Title: Drosophila melanogaster DmTOM1 – GH05942p

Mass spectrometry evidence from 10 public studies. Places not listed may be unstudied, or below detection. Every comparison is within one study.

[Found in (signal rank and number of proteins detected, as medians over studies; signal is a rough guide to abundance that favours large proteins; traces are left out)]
  prepupa [no. 890 of 6900 (1 study)]
  head [no. 1000 of 5300 (3 studies, 520 to 1600)]
  larva [no. 1300 of 5100 (2 studies, 900 to 1700)]
  testis [no. 1800 of 5700 (1 study)]
  whole body [no. 1900 of 4300 (2 studies, 1000 to 2800)]

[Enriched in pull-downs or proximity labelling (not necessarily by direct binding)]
  detour:GFP pull-down vs GFP alone [anti-GFP pull-downs from Drosophila S2 cells vs anti-GFP pull-downs from Drosophila S2 cells expressing GFP]: quantified only in detour:GFP (n=3)
  Cmb:GFP with GFP nanobody-TurboID vs flies without Cmb:GFP [streptavidin pull-downs from testes lysates of Drosophila expressing GFP nanobody-TurboID]: 2.3x (n=3)

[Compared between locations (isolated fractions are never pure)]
  jump muscle vs flight muscle [Drosophila melanogaster]: 1.3x higher (n=2)